**Homo sapiens IGLV3-27 (Immunoglobulin lambda variable 3-27)**

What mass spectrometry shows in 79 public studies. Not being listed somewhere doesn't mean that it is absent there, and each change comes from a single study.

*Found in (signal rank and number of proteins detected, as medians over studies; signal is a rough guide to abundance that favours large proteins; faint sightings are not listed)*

- tumor interstitial fluid | no. 250 of 2200 (1 study)
- follicular fluid | no. 130 of 590 (2 studies, 120 to 140)
- nasal secretions | no. 230 of 1400 (1 study)
- synovial fluid | no. 160 of 490 (1 study)
- blood serum | no. 180 of 400 (11 studies, middle half 150 to 260)
- blood plasma | no. 190 of 370 (32 studies, middle half 110 to 230)
- ocular surface | no. 440 of 1600 (1 study)
- drain fluid | no. 430 of 1500 (1 study)
- surgical drain fluid | no. 530 of 1700 (1 study)
- cerebrospinal fluid | no. 460 of 1100 (5 studies, 240 to 840)
- blood | no. 480 of 950 (1 study)
- aqueous humor | no. 510 of 780 (3 studies, 400 to 1200)
- bronchoalveolar lavage fluid | no. 910 of 1900 (4 studies, 110 to 2200)
- tear fluid | no. 1200 of 2700 (4 studies, 260 to 1800)
- urine | no. 1000 of 2000 (1 study)
- aortic valve | no. 1500 of 3800 (1 study)
- interventricular septum | no. 2000 of 5400 (1 study)
- ovarian tumor | no. 2700 of 8900 (1 study)
- fibroblastic foci | no. 1900 of 2700 (1 study)
- anterior lens capsule | no. 3000 of 5500 (1 study)
- nasal mucosa | no. 2600 of 4000 (1 study)
- ovarian carcinoma | no. 3000 of 4400 (1 study)

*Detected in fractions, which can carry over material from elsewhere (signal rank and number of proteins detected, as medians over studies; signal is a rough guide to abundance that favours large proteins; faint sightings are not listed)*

- blood plasma, perchloric acid-soluble fraction | no. 110 of 660 (1 study)
- blood plasma, extracellular vesicles | no. 120 of 700 (4 studies, 47 to 240)
- cerebrospinal fluid, bead-enriched fraction | no. 270 of 1500 (1 study)

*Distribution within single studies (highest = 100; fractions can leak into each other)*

- fractions of blood plasma: whole 100, extracellular vesicles 86

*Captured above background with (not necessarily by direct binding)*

- streptolysin O pull-down vs GFP pull-down — pooled human plasma affinity-enriched on Strep-Tactin resin with a tagged bait — quantified only in SLO bait (n=3, technical repeats)
- streptolysin O pull-down vs GFP pull-down, 10% plasma — pooled human plasma affinity-enriched on Strep-Tactin resin with a tagged bait — quantified only in SLO 10% (n=3, technical repeats)
- streptolysin O pull-down vs GFP pull-down, 50% plasma — pooled human plasma affinity-enriched on Strep-Tactin resin with a tagged bait — quantified only in SLO 50% (n=3, technical repeats)
- streptolysin O pull-down vs C5a peptidase pull-down, 50% plasma — pooled human plasma affinity-enriched on Strep-Tactin resin with a tagged bait — quantified only in SLO 50% (n=3, technical repeats); this study has 2 more such comparisons
- streptolysin O pull-down vs GFP alone, undiluted plasma — Strep-Tactin pull-downs from pooled human blood plasma — 56x (n=3, technical repeats)
- C5a peptidase pull-down vs GFP alone, undiluted plasma — Strep-Tactin pull-downs from pooled human blood plasma — 6.4x (n=3, technical repeats)
- streptolysin O pull-down vs GFP alone, plasma diluted to 50% — Strep-Tactin pull-downs from pooled human blood plasma — 36x (n=3, technical repeats)
- C5a peptidase pull-down vs GFP alone, plasma diluted to 50% — Strep-Tactin pull-downs from pooled human blood plasma — 4.4x (n=3, technical repeats)